Callithrix jacchus TPI1 – Triosephosphate isomerase

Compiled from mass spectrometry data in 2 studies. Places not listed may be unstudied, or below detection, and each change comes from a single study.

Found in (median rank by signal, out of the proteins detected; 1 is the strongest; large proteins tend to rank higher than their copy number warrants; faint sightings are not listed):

* testis: rank 45 of 2500 (1 study)
* testicular peritubular cells: rank 47 of 2200 (1 study)

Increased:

* bleomycin (25 µg/ml, 24 h, analysed after 10 days) vs DMSO vehicle [immortalized marmoset testicular peritubular cells (iMKTPC) in culture]: 1.6x (n=4)